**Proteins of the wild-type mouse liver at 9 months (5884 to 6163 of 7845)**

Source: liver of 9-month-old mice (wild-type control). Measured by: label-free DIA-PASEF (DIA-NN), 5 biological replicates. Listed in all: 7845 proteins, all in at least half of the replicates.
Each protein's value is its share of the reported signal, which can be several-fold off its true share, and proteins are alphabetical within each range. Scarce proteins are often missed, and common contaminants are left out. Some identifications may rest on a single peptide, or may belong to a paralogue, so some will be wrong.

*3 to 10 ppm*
Abca3; Abcd4; Abcg3; Abcg5; Actr5; Ak6; Akr1b7; Alg8; Alkbh8; Antkmt; Ap5m1; Apobec2; Aqp4; Arhgap23; Arhgef17; Arid4a; Arl6ip4; Asah2; Asap2.
Atad2; Atp6v0a2; Atr; Basp1; Bok; Borcs8; Braf; Brd7; C1ra; Cactin; Camsap1; Carmil1; Ccdc117; Ccdc127; Ccdc134; Ccnt1; Ccpg1; Cd302; Cdkn2aipnl.
Cetn3; Chchd7; Clcn2; Cldnd1; Clps; Cmtm6; Cntrob; Colec12; Crtc2; Cttnbp2nl; Cyb561d2; Cyb5r4; Cyp2d34; Dcaf6; Dck; Dctn6; Ddx28; Dennd3; Dennd6a.
Diaph3; Dnajb6; Dnase1l3; Dph7; Eif1ad; Eif4ebp2; Epb41l4b; Epg5; Fam169b; Fam20a; Fan1; Fbxl15; Fchsd2; Ferry3; Fgd3; Fig4; Flvcr1; Foxo1; Gbp5.
Gcfc2; Gigyf1; Gla; Gng10; Gpatch8; Gramd4; Grcc10; Haus5; Heatr5a; Hivep1; Hlcs; Hmg20a; Hps1; Hpse; Hspb2; Ifi30; Ifit2; Ifitm2; Ift22.
Ift25; Igfbp2; Ighmbp2; Igkv12-41; Igkv4-70; Igkv5-48; Igkv6-13; Igkv8-28; Ints14; Irag1; Kat5; Khnyn; Klhl9; Krr1; Kti12; Lpin1; Lrch4; Lrrc8a; Lrrk1.
Lxn; Ly75; Lyz2; Map3k3; Map3k7; Map4k5; Mapk12; Mblac1; Mcm3ap; Med10; Med12; Med17; Mfsd3; Mib2; Mier1; Mlf2; Mlst8; Mmgt1; Mnat1.
Mrpl51; Mrps18c; Mta3; Mtrfr; Mtx3; Nat9; Nav2; Ncoa2; Ncoa3; Ninj1; Noa1; Nop53; Nos1ap; Nosip; Npr1; Nsun6; Ntan1; Nup42; Ogfrl1.
Osbpl3; OTTMUSWSBG00059281; Ovca2; Pacs2; Pals1; Pank2; Parp16; Paxx; Pcx; Pde4dip; Pdss2; Pemt; Phf6; Phlda1; Pigb; Pik3c2b; Pilra; Pla2g4f; Plekhf1.
Plekhg3; Pole3; Polg2; Polr2g; Prg2; Prkab2; Prmt3; Pros1; Prpf18; Prrc2b; Psen1; Pstpip2; Purg; Pvr; Pyroxd1; Q80X32 (UPF0461 protein C5orf24 homolog); Qpctl; Qtrt1; Rab29.
Rab31; Rabepk; Rapgef1; Rasal3; Rasgrf1; Rbfa; Rbm12b2; Rbm34; Rbm5; Rcl1; Reps2; Rfc3; Rfx5; Rgs3; Rhob; Riox1; Rnaseh2c; Rnf113a2; Robo2.
Romo1; Rprd1a; Rps6kc1; Rpusd3; Rsad2; Rtf2; S100a16; Scaf1; Scaf4; Scap; Serac1; Setd2; Sh2d3c; Slc16a3; Slc16a7; Slc47a1; Slx9; Smarcd1; Smc6.
Smim11; Snx14; Sowahc; Spast; Spg11; Spns1; Sptlc1; Srcap; Srpk2; St7; Stk39; Tarbp1; Tatdn3; Tcp11l2; Tgm6; Thoc7; Tifa; Timm22; Tma16.
Tmem179b; Tmem220; Tmem41a; Tmem59; Tmem69; Tnfaip8l2; Top3a; Treml1; Trim65; Trit1; Trpc4; Ttpal; Tut4; Uevld; Uhrf2; Uimc1; Upp1; Urb2; Usp12.
Usp28; Usp3; Usp40; Usp6nl; Vma12; Vrk2; Vwa3a; Washc3; Yae1d1; Zc3h12a; Zfyve19; Zmynd11; Znf143; Znf592.